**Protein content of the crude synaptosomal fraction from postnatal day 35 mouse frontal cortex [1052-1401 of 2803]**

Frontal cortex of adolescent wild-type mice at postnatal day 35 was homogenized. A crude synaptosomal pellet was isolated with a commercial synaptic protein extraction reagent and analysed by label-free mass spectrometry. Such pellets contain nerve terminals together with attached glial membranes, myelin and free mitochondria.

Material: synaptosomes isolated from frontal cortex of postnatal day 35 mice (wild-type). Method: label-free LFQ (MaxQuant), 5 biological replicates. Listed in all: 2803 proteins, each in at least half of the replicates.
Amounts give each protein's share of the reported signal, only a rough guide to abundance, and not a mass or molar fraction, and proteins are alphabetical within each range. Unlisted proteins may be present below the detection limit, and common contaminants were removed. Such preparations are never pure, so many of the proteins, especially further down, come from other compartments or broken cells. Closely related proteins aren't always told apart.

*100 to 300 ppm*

| Gene name | Accession | Name |
| --- | --- | --- |
| Aars1 | Q8BGQ7 | Alanine--tRNA ligase, cytoplasmic |
| Abr | Q5SSL4 | Active breakpoint cluster region-related protein |
| Acadvl | P50544 | Very long-chain specific acyl-CoA dehydrogenase, mitochondrial |
| Acsf2 | Q8VCW8 | Medium-chain acyl-CoA ligase ACSF2, mitochondrial |
| Actn1 | A1BN54 | F-actin cross-linking protein |
| Acyp1 | P56376 | Acylphosphatase-1 |
| Adgrl1 | Q80TR1 | Adhesion G protein-coupled receptor L1 |
| Afg3l2 | Q8JZQ2 | Mitochondrial inner membrane m-AAA protease component AFG3L2 |
| Agap3 | Q8VHH5 | Arf-GAP with GTPase, ANK repeat and PH domain-containing protein 3 |
| Aldh1a1 | P24549 | Aldehyde dehydrogenase 1A1 |
| Ap1m1 | P35585 | AP-1 complex subunit mu-1 |
| Arf6 | P62331 | ADP-ribosylation factor 6 |
| Armc1 | Q9D7A8 | Armadillo repeat-containing protein 1 |
| Atp5pf | P97450 | ATP synthase peripheral stalk subunit F6, mitochondrial |
| Bphl | Q8R164 | Serine hydrolase BPHL |
| Btf3l4 | Q9CQH7 | Transcription factor BTF3 homolog 4 |
| Calb2 | Q08331 | Calretinin |
| Camk4 | P08414 | Calcium/calmodulin-dependent protein kinase type IV |
| Capns1 | O88456 | Calpain small subunit 1 |
| Cat | P24270 | Catalase |
| Cdc42bpb | Q7TT50 | Serine/threonine-protein kinase MRCK beta |
| Cdipt | Q8VDP6 | CDP-diacylglycerol--inositol 3-phosphatidyltransferase |
| Cdv3 | Q4VAA2 | Protein CDV3 |
| Chchd2 | Q9D1L0 | Coiled-coil-helix-coiled-coil-helix domain-containing protein 2 |
| Chl1 | P70232 | Neural cell adhesion molecule L1-like protein |
| Chordc1 | Q9D1P4 | Cysteine and histidine-rich domain-containing protein 1 |
| Cirbp | P60824 | Cold-inducible RNA-binding protein |
| Clasp2 | Q8BRT1 | CLIP-associating protein 2 |
| Clptm1 | Q8VBZ3 | Putative lipid scramblase CLPTM1 |
| Clu | Q06890 | Clusterin |
| Cntnap2 | Q9CPW0 | Contactin-associated protein-like 2 |
| Coq9 | Q8K1Z0 | Ubiquinone biosynthesis protein COQ9, mitochondrial |
| Coro1b | Q9WUM3 | Coronin-1B |
| Cox7a2 | P48771 | Cytochrome c oxidase subunit 7A2, mitochondrial |
| Cracdl | E9Q3M9 | Capping protein inhibiting regulator of actin like |
| Csnk2a2 | O54833 | Casein kinase II subunit alpha' |
| Cttnbp2 | B9EJA2 | Cortactin-binding protein 2 |
| Cyb5r1 | Q9DB73 | NADH-cytochrome b5 reductase 1 |
| Cyria | Q8BHZ0 | CYFIP-related Rac1 interactor A |
| D430041D05Rik | D3YZ21 | RIKEN cDNA D430041D05 gene |
| Dbn1 | Q9QXS6 | Drebrin |
| Dctn4 | Q8CBY8 | Dynactin subunit 4 |
| Ddx1 | Q91VR5 | ATP-dependent RNA helicase DDX1 |
| Ddx6 | P54823 | Probable ATP-dependent RNA helicase DDX6 |
| Dlgap1 | Q9D415 | Disks large-associated protein 1 |
| Dlgap2 | Q8BJ42 | Disks large-associated protein 2 |
| Dnajb11 | Q99KV1 | DnaJ homolog subfamily B member 11 |
| Eif5a | P63242 | Eukaryotic translation initiation factor 5A-1 |
| Elfn2 | Q68FM6 | Protein phosphatase 1 regulatory subunit 29 |
| Epn1 | Q80VP1 | Epsin-1 |
| Ergic1 | Q9DC16 | Endoplasmic reticulum-Golgi intermediate compartment protein 1 |
| Erp44 | Q9D1Q6 | Endoplasmic reticulum resident protein 44 |
| Fkbp3 | Q62446 | Peptidyl-prolyl cis-trans isomerase FKBP3 |
| Gabbr1 | Q9WV18 | Gamma-aminobutyric acid type B receptor subunit 1 |
| Gabrb3 | P63080 | Gamma-aminobutyric acid receptor subunit beta-3 |
| Gabrg2 | P22723 | Gamma-aminobutyric acid receptor subunit gamma-2 |
| Gak | Q99KY4 | Cyclin-G-associated kinase |
| Gas7 | Q60780 | Growth arrest-specific protein 7 |
| Gatd1 | Q8BFQ8 | Glutamine amidotransferase-like class 1 domain-containing protein 1 |
| Gde1 | Q9JL56 | Glycerophosphodiester phosphodiesterase 1 |
| Gdpd1 | Q9CRY7 | Lysophospholipase D GDPD1 |
| Get3 | O54984 | ATPase GET3 |
| Gfap | P03995 | Glial fibrillary acidic protein |
| Ggt7 | Q99JP7 | Glutathione hydrolase 7 |
| Gk | Q64516 | Glycerol kinase |
| Gng12 | Q9DAS9 | Guanine nucleotide-binding protein G(I)/G(S)/G(O) subunit gamma-12 |
| Grm2 | Q14BI2 | Metabotropic glutamate receptor 2 |
| Grm5 | Q3UVX5 | Metabotropic glutamate receptor 5 |
| Gspt1 | Q8R050 | Eukaryotic peptide chain release factor GTP-binding subunit ERF3A |
| Gsr | P47791 | Glutathione reductase, mitochondrial |
| Hebp1 | Q9R257 | Heme-binding protein 1 |
| Hmox2 | O70252 | Heme oxygenase 2 |
| Hnrnpa3 | Q8BG05 | Heterogeneous nuclear ribonucleoprotein A3 |
| Hsdl1 | Q8BTX9 | Inactive hydroxysteroid dehydrogenase-like protein 1 |
| Idh1 | O88844 | Isocitrate dehydrogenase [NADP] cytoplasmic |
| Igsf21 | Q7TNR6 | Immunoglobulin superfamily member 21 |
| Kif5c | P28738 | Kinesin heavy chain isoform 5C |
| Lgalsl | Q8VED9 | Galectin-related protein |
| Lypla2 | Q9WTL7 | Acyl-protein thioesterase 2 |
| Mapk3 | Q63844 | Mitogen-activated protein kinase 3 |
| Matr3 | Q8K310 | Matrin-3 |
| Mfn2 | Q80U63 | Mitofusin-2 |
| Micos13 | Q8R404 | MICOS complex subunit MIC13 |
| Mlec | Q6ZQI3 | Malectin |
| Mtarc2 | Q922Q1 | Mitochondrial amidoxime reducing component 2 |
| Mtcl3 | Q6NZL0 | Microtubule cross-linking factor 3 |
| Mthfd1l | Q3V3R1 | Monofunctional C1-tetrahydrofolate synthase, mitochondrial |
| Myl6 | Q60605 | Myosin light polypeptide 6 |
| Naxd | Q9CZ42 | ATP-dependent (S)-NAD(P)H-hydrate dehydratase |
| Ncl | P09405 | Nucleolin |
| Ndrg4 | Q8BTG7 | Protein NDRG4 |
| Ndufb1 | P0DN34 | NADH dehydrogenase [ubiquinone] 1 beta subcomplex subunit 1 |
| Nfu1 | Q9QZ23 | NFU1 iron-sulfur cluster scaffold homolog, mitochondrial |
| Ngef | Q8CHT1 | Ephexin-1 |
| Nlgn2 | Q69ZK9 | Neuroligin-2 |
| Nmt1 | O70310 | Glycylpeptide N-tetradecanoyltransferase 1 |
| Nomo1 | Q6GQT9 | BOS complex subunit NOMO1 |
| Nptxr | Q99J85 | Neuronal pentraxin receptor |
| Nudc | O35685 | Nuclear migration protein nudC |
| Numbl | O08919 | Numb-like protein |
| Pals2 | Q9JLB0 | Protein PALS2 |
| Pcca | Q91ZA3 | Propionyl-CoA carboxylase alpha chain, mitochondrial |
| Pdcd6 | P12815 | Programmed cell death protein 6 |
| Pdk3 | Q922H2 | [Pyruvate dehydrogenase (acetyl-transferring)] kinase isozyme 3, mitochondrial |
| Pgd | Q9DCD0 | 6-phosphogluconate dehydrogenase, decarboxylating |
| Pi4ka | E9Q3L2 | Phosphatidylinositol 4-kinase alpha |
| Plxnd1 | Q3UH93 | Plexin-D1 |
| Por | P37040 | NADPH--cytochrome P450 reductase |
| Ppp1r1b | Q60829 | Protein phosphatase 1 regulatory subunit 1B |
| Psmb4 | P99026 | Proteasome subunit beta type-4 |
| Psmc4 | P54775 | 26S proteasome regulatory subunit 6B |
| Psmc6 | P62334 | 26S proteasome regulatory subunit 10B |
| Psmd1 | Q3TXS7 | 26S proteasome non-ATPase regulatory subunit 1 |
| Psmd11 | Q8BG32 | 26S proteasome non-ATPase regulatory subunit 11 |
| Psmd6 | Q99JI4 | 26S proteasome non-ATPase regulatory subunit 6 |
| Ptges2 | Q8BWM0 | Prostaglandin E synthase 2 |
| Ptprd | Q64487 | Receptor-type tyrosine-protein phosphatase delta |
| Pvalb | P32848 | Parvalbumin alpha |
| Rab21 | P35282 | Ras-related protein Rab-21 |
| Rac3 | P60764 | Ras-related C3 botulinum toxin substrate 3 |
| Rad23b | P54728 | UV excision repair protein RAD23 homolog B |
| Rap1gap | A2ALS5 | Rap1 GTPase-activating protein 1 |
| Rasal1 | Q9Z268 | RasGAP-activating-like protein 1 |
| Rcn2 | Q8BP92 | Reticulocalbin-2 |
| Reep5 | Q60870 | Receptor expression-enhancing protein 5 |
| Rhog | P84096 | Rho-related GTP-binding protein RhoG |
| Rpl38 | Q9JJI8 | Large ribosomal subunit protein eL38 |
| Rtcb | Q99LF4 | RNA-splicing ligase RtcB homolog |
| Sacm1l | Q9EP69 | Phosphatidylinositol-3-phosphatase SAC1 |
| Scamp3 | O35609 | Secretory carrier-associated membrane protein 3 |
| Scn2a | B1AWN6 | Sodium channel protein type 2 subunit alpha |
| Sec23a | Q01405 | Protein transport protein Sec23A |
| Set | Q9EQU5 | Protein SET |
| Sgta | Q8BJU0 | Small glutamine-rich tetratricopeptide repeat-containing protein alpha |
| Sh3gl1 | Q62419 | Endophilin-A2 |
| Shisa7 | Q8C3Q5 | Protein shisa-7 |
| Slc38a3 | Q9DCP2 | Sodium-coupled neutral amino acid transporter 3 |
| Slc4a4 | E9Q8N8 | Anion exchange protein |
| Slc9a1 | Q61165 | Sodium/hydrogen exchanger 1 |
| Snx27 | Q3UHD6 | Sorting nexin-27 |
| Sorbs2 | Q3UTJ2 | Sorbin and SH3 domain-containing protein 2 |
| Sptb | P15508 | Spectrin beta chain, erythrocytic |
| Ssr4 | Q62186 | Translocon-associated protein subunit delta |
| Stoml2 | Q99JB2 | Stomatin-like protein 2, mitochondrial |
| Syne1 | Q6ZWR6 | Nesprin-1 |
| Syngap1 | F6SEU4 | Ras/Rap GTPase-activating protein SynGAP |
| Synj2bp | Q9D6K5 | Synaptojanin-2-binding protein |
| Thop1 | Q8C1A5 | Thimet oligopeptidase |
| Timm29 | Q8BGX2 | Mitochondrial import inner membrane translocase subunit Tim29 |
| Timm44 | O35857 | Mitochondrial import inner membrane translocase subunit TIM44 |
| Timm9 | Q9WV98 | Mitochondrial import inner membrane translocase subunit Tim9 |
| Tln2 | Q71LX4 | Talin-2 |
| Tm9sf2 | P58021 | Transmembrane 9 superfamily member 2 |
| Tmx4 | Q8C0L0 | Thioredoxin-related transmembrane protein 4 |
| Tpd52 | Q62393 | Tumor protein D52 |
| Ttn | A2ASS6 | Titin |
| Ube2n | P61089 | Ubiquitin-conjugating enzyme E2 N |
| Ube2o | Q6ZPJ3 | (E3-independent) E2 ubiquitin-conjugating enzyme UBE2O |
| Ufm1 | P61961 | Ubiquitin-fold modifier 1 |
| Upf1 | Q9EPU0 | Regulator of nonsense transcripts 1 |
| Vars1 | Q9Z1Q9 | Valine--tRNA ligase |
| Vat1l | Q80TB8 | Synaptic vesicle membrane protein VAT-1 homolog-like |
| Vps18 | Q8R307 | Vacuolar protein sorting-associated protein 18 homolog |
| Vwa8 | Q8CC88 | von Willebrand factor A domain-containing protein 8 |
| Wars1 | P32921 | Tryptophan--tRNA ligase, cytoplasmic |
| Wdr47 | Q8CGF6 | WD repeat-containing protein 47 |

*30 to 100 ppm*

| Gene | Accession | Description |
| --- | --- | --- |
| Abhd6 | Q8R2Y0 | Monoacylglycerol lipase ABHD6 |
| Ablim2 | Q8BL65 | Actin-binding LIM protein 2 |
| Acaa1a/Acaa1b | Q921H8 | 3-ketoacyl-CoA thiolase A, peroxisomal |
| Acadm | P45952 | Medium-chain specific acyl-CoA dehydrogenase, mitochondrial |
| Aco1 | P28271 | Cytoplasmic aconitate hydratase |
| Acot13 | Q9CQR4 | Acyl-coenzyme A thioesterase 13 |
| Acsl1 | P41216 | Long-chain-fatty-acid--CoA ligase 1 |
| Acsl3 | Q9CZW4 | Fatty acid CoA ligase Acsl3 |
| Adam11 | Q9R1V4 | Disintegrin and metalloproteinase domain-containing protein 11 |
| Adcy9 | P51830 | Adenylate cyclase type 9 |
| Adgrl3 | Q80TS3 | Adhesion G protein-coupled receptor L3 |
| Adissp | Q9D1K7 | Adipose-secreted signaling protein |
| Adk | P55264 | Adenosine kinase |
| Akr1b8 | P45377 | Aldose reductase-related protein 2 |
| Aldh3a2 | P47740 | Aldehyde dehydrogenase family 3 member A2 |
| Ank1 | Q02357 | Ankyrin-1 |
| Anxa7 | Q07076 | Annexin A7 |
| Ap3m2 | Q8R2R9 | AP-3 complex subunit mu-2 |
| Appl1 | Q8K3H0 | DCC-interacting protein 13-alpha |
| Arl8b | Q9CQW2 | ADP-ribosylation factor-like protein 8B |
| Arrb1 | Q8BWG8 | Beta-arrestin-1 |
| Bag6 | Q9Z1R2 | Large proline-rich protein BAG6 |
| Blvrb | Q923D2 | Flavin reductase (NADPH) |
| Cacna2d3 | Q9Z1L5 | Voltage-dependent calcium channel subunit alpha-2/delta-3 |
| Cacnb4 | Q8R0S4 | Voltage-dependent L-type calcium channel subunit beta-4 |
| Cacng3 | Q9JJV5 | Voltage-dependent calcium channel gamma-3 subunit |
| Cacybp | Q9CXW3 | Calcyclin-binding protein |
| Capn5 | O08688 | Calpain-5 |
| Chp1 | P61022 | Calcineurin B homologous protein 1 |
| Clpp | O88696 | ATP-dependent Clp protease proteolytic subunit, mitochondrial |
| Cnksr2 | Q80YA9 | Connector enhancer of kinase suppressor of ras 2 |
| Cops3 | O88543 | COP9 signalosome complex subunit 3 |
| Cops4 | O88544 | COP9 signalosome complex subunit 4 |
| Cops7a | Q9CZ04 | COP9 signalosome complex subunit 7a |
| Cops8 | Q8VBV7 | COP9 signalosome complex subunit 8 |
| Coro2a | Q8C0P5 | Coronin-2A |
| Coro2b | Q8BH44 | Coronin-2B |
| Cryz | P47199 | Quinone oxidoreductase |
| Cul3 | Q9JLV5 | Cullin-3 |
| Cxadr | P97792 | Coxsackievirus and adenovirus receptor homolog |
| Ddb1 | Q3U1J4 | DNA damage-binding protein 1 |
| Ddx5 | Q61656 | Probable ATP-dependent RNA helicase DDX5 |
| Dgkb | Q6NS52 | Diacylglycerol kinase beta |
| Dhrs1 | Q99L04 | Dehydrogenase/reductase SDR family member 1 |
| Dnaja3 | Q99M87 | DnaJ homolog subfamily A member 3, mitochondrial |
| Dnpep | Q9Z2W0 | Aspartyl aminopeptidase |
| Doc2a | Q7TNF0 | Double C2-like domain-containing protein alpha |
| Dpp3 | Q99KK7 | Dipeptidyl peptidase 3 |
| Dtd1 | Q9DD18 | D-aminoacyl-tRNA deacylase 1 |
| Dync1i2 | O88487 | Cytoplasmic dynein 1 intermediate chain 2 |
| Eea1 | Q8BL66 | Early endosome antigen 1 |
| Efr3b | Q6ZQ18 | Protein EFR3 homolog B |
| Ehd1 | Q9WVK4 | EH domain-containing protein 1 |
| Eif4g1 | Q6NZJ6 | Eukaryotic translation initiation factor 4 gamma 1 |
| Emc1 | Q8C7X2 | ER membrane protein complex subunit 1 |
| Epha4 | Q03137 | Ephrin type-A receptor 4 |
| Eprs1 | Q8CGC7 | Bifunctional glutamate/proline--tRNA ligase |
| Eps15l1 | Q60902 | Epidermal growth factor receptor substrate 15-like 1 |
| Etf1 | Q8BWY3 | Eukaryotic peptide chain release factor subunit 1 |
| FAM120A | Q6A0A9 | Constitutive coactivator of PPAR-gamma-like protein 1 |
| Frrs1l | B1AXV0 | DOMON domain-containing protein FRRS1L |
| Fth1 | P09528 | Ferritin heavy chain |
| Gabbr2 | Q80T41 | Gamma-aminobutyric acid type B receptor subunit 2 |
| Gabrb2 | P63137 | Gamma-aminobutyric acid receptor subunit beta-2 |
| Gcsh | Q91WK5 | Glycine cleavage system H protein, mitochondrial |
| Glg1 | Q61543 | Golgi apparatus protein 1 |
| Gpr37l1 | Q99JG2 | G-protein coupled receptor 37-like 1 |
| Grn | P28798 | Progranulin |
| Hdlbp | Q8VDJ3 | Vigilin |
| Hexb | P20060 | Beta-hexosaminidase subunit beta |
| Hint2 | Q9D0S9 | Adenosine 5'-monophosphoramidase HINT2 |
| Hip1r | Q9JKY5 | Huntingtin-interacting protein 1-related protein |
| Hnrnpab | Q99020 | Heterogeneous nuclear ribonucleoprotein A/B |
| Hnrnph2 | P70333 | Heterogeneous nuclear ribonucleoprotein H2 |
| Hnrnpl | Q8R081 | Heterogeneous nuclear ribonucleoprotein L |
| Hnrnpm | Q9D0E1 | Heterogeneous nuclear ribonucleoprotein M |
| Inpp4a | Q9EPW0 | Inositol polyphosphate-4-phosphatase type I A |
| Ipo7 | Q9EPL8 | Importin-7 |
| Itpa | Q9D892 | Inosine triphosphate pyrophosphatase |
| Lactb | Q9EP89 | Serine beta-lactamase-like protein LACTB, mitochondrial |
| Lamtor1 | Q9CQ22 | Ragulator complex protein LAMTOR1 |
| Lamtor3 | O88653 | Ragulator complex protein LAMTOR3 |
| Lrpap1 | P55302 | Alpha-2-macroglobulin receptor-associated protein |
| Lrrc4b | P0C192 | Leucine-rich repeat-containing protein 4B |
| Macf1 | Q9QXZ0 | Microtubule-actin cross-linking factor 1, isoforms 1/2/3/4 |
| Madd | Q80U28 | MAP kinase-activating death domain protein |
| Manf | Q9CXI5 | Mesencephalic astrocyte-derived neurotrophic factor |
| Map1lc3b | Q9CQV6 | Microtubule-associated protein 1 light chain 3 beta |
| Map2k2 | Q63932 | Dual specificity mitogen-activated protein kinase kinase 2 |
| Marcksl1 | P28667 | MARCKS-related protein |
| Mark3 | Q03141 | MAP/microtubule affinity-regulating kinase 3 |
| Mat2a | Q3THS6 | S-adenosylmethionine synthase isoform type-2 |
| Mesd | Q9ERE7 | LRP chaperone MESD |
| Mink1 | Q9JM52 | Misshapen-like kinase 1 |
| Mlc1 | Q8VHK5 | Membrane protein MLC1 |
| Mtdh | Q80WJ7 | Protein LYRIC |
| Mtfr1l | Q9CWE0 | Mitochondrial fission regulator 1-like |
| Mthfd1 | Q922D8 | C-1-tetrahydrofolate synthase, cytoplasmic |
| Nbea | Q9EPN1 | Neurobeachin |
| Ndrg1 | Q62433 | Protein NDRG1 |
| Ndufa7 | Q9Z1P6 | NADH dehydrogenase [ubiquinone] 1 alpha subcomplex subunit 7 |
| Nedd8 | P29595 | Ubiquitin-like protein NEDD8 |
| Nf1 | Q04690 | Neurofibromin |
| Nptx1 | Q62443 | Neuronal pentraxin-1 |
| Ntng1 | Q8R4G0 | Netrin-G1 |
| Opa3 | Q505D7 | Optic atrophy 3 protein homolog |
| Pakap | O54931 | PALM2-AKAP2 fusion protein |
| Pdcd6ip | Q9WU78 | Programmed cell death 6-interacting protein |
| Pde1a | Q61481 | Dual specificity calcium/calmodulin-dependent 3',5'-cyclic nucleotide phosphodiesterase 1A |
| Pde1b | Q01065 | Dual specificity calcium/calmodulin-dependent 3',5'-cyclic nucleotide phosphodiesterase 1B |
| Pdia4 | P08003 | Protein disulfide-isomerase A4 |
| Pgam5 | Q8BX10 | Serine/threonine-protein phosphatase PGAM5, mitochondrial |
| Pgp | Q8CHP8 | Glycerol-3-phosphate phosphatase |
| Phactr1 | Q2M3X8 | Phosphatase and actin regulator 1 |
| Pls3 | Q99K51 | Plastin-3 |
| Plxna1 | P70206 | Plexin-A1 |
| Plxna2 | P70207 | Plexin-A2 |
| Plxna4 | Q80UG2 | Plexin-A4 |
| Pp2d1 | Q8BVT6 | Protein phosphatase 2C-like domain-containing protein 1 |
| Ppp2r5d | Q7TNL5 | Serine/threonine-protein phosphatase 2A 56 kDa regulatory subunit |
| Praf2 | Q9JIG8 | PRA1 family protein 2 |
| Prep | Q9QUR6 | Prolyl endopeptidase |
| Prmt8 | Q6PAK3 | Protein arginine N-methyltransferase 8 |
| Psmb7 | P70195 | Proteasome subunit beta type-7 |
| Psmc2 | P46471 | 26S proteasome regulatory subunit 7 |
| Psmd14 | O35593 | 26S proteasome non-ATPase regulatory subunit 14 |
| Psmd3 | P14685 | 26S proteasome non-ATPase regulatory subunit 3 |
| Ptk2b | Q9QVP9 | Protein-tyrosine kinase 2-beta |
| Pygm | Q9WUB3 | Glycogen phosphorylase, muscle form |
| Rab12 | P35283 | Ras-related protein Rab-12 |
| Rab8b | P61028 | Ras-related protein Rab-8B |
| Rap1a | P62835 | Ras-related protein Rap-1A |
| Rap1gap2 | Q5SVL6 | Rap1 GTPase-activating protein 2 |
| Rapgef2 | Q8CHG7 | Rap guanine nucleotide exchange factor 2 |
| Relch | Q148V7 | RAB11-binding protein RELCH |
| Rgs6 | Q9Z2H2 | Regulator of G-protein signaling 6 |
| Rida | P52760 | 2-iminobutanoate/2-iminopropanoate deaminase |
| Rims1 | Q99NE5 | Regulating synaptic membrane exocytosis protein 1 |
| Rpl35a | O55142 | Large ribosomal subunit protein eL33 |
| Rpl37a | P61514 | Large ribosomal subunit protein eL43 |
| Ryr2 | E9Q401 | Ryanodine receptor 2 |
| S1pr1 | O08530 | Sphingosine 1-phosphate receptor 1 |
| Sar1a | P36536 | Small COPII coat GTPase SAR1A |
| Setd7 | Q8VHL1 | Histone-lysine N-methyltransferase SETD7 |
| Slc1a5 | P51912 | Neutral amino acid transporter B(0) |
| Slc25a20 | Q9Z2Z6 | Mitochondrial carnitine/acylcarnitine carrier protein |
| Slc44a2 | Q8BY89 | Choline transporter-like protein 2 |
| Slc7a14 | Q8BXR1 | Solute carrier family 7 member 14 |
| Snx1 | Q9WV80 | Sorting nexin-1 |
| Snx3 | O70492 | Sorting nexin-3 |
| Sparcl1 | P70663 | SPARC-like protein 1 |
| Ssr1 | Q9CY50 | Translocon-associated protein subunit alpha |
| Strn | O55106 | Striatin |
| Stxbp5l | Q5DQR4 | Syntaxin-binding protein 5-like |
| Sugt1 | Q9CX34 | Protein SGT1 homolog |
| Syn3 | Q8JZP2 | Synapsin-3 |
| Syt12 | Q920N7 | Synaptotagmin-12 |
| Syt3 | O35681 | Synaptotagmin-3 |
| Sytl2 | Q99N50 | Synaptotagmin-like protein 2 |
| Tanc2 | A2A690 | Protein TANC2 |
| Tfrc | Q62351 | Transferrin receptor protein 1 |
| Thnsl1 | Q8BH55 | Threonine synthase-like 1 |
| Timm13 | P62075 | Mitochondrial import inner membrane translocase subunit Tim13 |
| Timm22 | Q9CQ85 | Mitochondrial import inner membrane translocase subunit Tim22 |
| Tmem14c | Q9CQN6 | Transmembrane protein 14C |
| Tmem163 | Q8C996 | Transmembrane protein 163 |
| Tmem30a | Q8VEK0 | Cell cycle control protein 50A |
| Tmem35a | Q9D328 | Novel acetylcholine receptor chaperone |
| Tomm22 | Q9CPQ3 | Mitochondrial import receptor subunit TOM22 homolog |
| Tpd52l2 | Q9CYZ2 | Tumor protein D54 |
| Trap1 | Q9CQN1 | Heat shock protein 75 kDa, mitochondrial |
| Trim3 | Q9R1R2 | Tripartite motif-containing protein 3 |
| Tsfm | Q9CZR8 | Elongation factor Ts, mitochondrial |
| Ttc7b | E9Q6P5 | Tetratricopeptide repeat protein 7B |
| Txndc5 | Q91W90 | Thioredoxin domain-containing protein 5 |
| Ube2k | P61087 | Ubiquitin-conjugating enzyme E2 K |
| Usp9x | P70398 | Ubiquitin carboxyl-terminal hydrolase 9X |
| Vim | P20152 | Vimentin |
| Vps26a | P40336 | Vacuolar protein sorting-associated protein 26A |
| Vps28 | Q9D1C8 | Vacuolar protein sorting-associated protein 28 homolog |
| Wdr13 | Q91V09 | WD repeat-containing protein 13 |
| Xkr4 | Q5GH67 | XK-related protein 4 |
| Xpnpep1 | Q6P1B1 | Xaa-Pro aminopeptidase 1 |
| Zc2hc1a | Q8BJH1 | Zinc finger C2HC domain-containing protein 1A |